## CARMIL1 (Capping protein regulator and myosin 1 linker 1), Sus scrofa

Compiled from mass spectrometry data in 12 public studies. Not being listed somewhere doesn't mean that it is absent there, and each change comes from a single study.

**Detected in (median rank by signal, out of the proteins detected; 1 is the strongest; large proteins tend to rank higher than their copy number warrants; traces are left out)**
  anterior pituitary cells; #1200 of 6400 (1 study)
  pancreatic ductal organoids; #1500 of 8300 (1 study)
  endometrium; #1200 of 5100 (1 study)
  IPEC-J2 cells (Sus scrofa with Salmonella enterica); #1000 of 2100 (1 study)
  IPEC-J2 cells; #1100 of 2000 (1 study)
  caudate nucleus; #2100 of 5100 (1 study)
  jejunum; #1700 of 3500 (1 study)
  stomach fundus; #1400 of 2400 (1 study)
  duodenum; #1900 of 3500 (1 study)
  lung; #2700 of 6100 (1 study)
  cerebral cortex; #2500 of 4600 (1 study)
  granulosa cells; #2700 of 4300 (1 study)
  lung; #2800 of 4600 (1 study)
  pancreas; #3400 of 6500 (2 studies, 3300 to 3500)

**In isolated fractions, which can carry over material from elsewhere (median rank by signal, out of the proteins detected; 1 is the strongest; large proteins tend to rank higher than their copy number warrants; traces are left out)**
  gastric parietal cells, tubulovesicles; #410 of 2400 (1 study)
  gastric parietal cells, stimulation-associated vesicles; #580 of 2400 (1 study)